5565257 (Uncharacterized protein), Aedes aegypti [A0A6I8T9Z4]

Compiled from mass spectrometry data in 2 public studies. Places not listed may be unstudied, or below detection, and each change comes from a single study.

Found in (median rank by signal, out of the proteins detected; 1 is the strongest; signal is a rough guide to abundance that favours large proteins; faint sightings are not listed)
Aag-2 cells (Aedes aegypti with Chikungunya virus)	no. 760 of 1300 (1 study)
Aag-2 cells	no. 820 of 1400 (1 study)
testis (Aedes aegypti with Wolbachia pipientis)	no. 1500 of 2400 (1 study)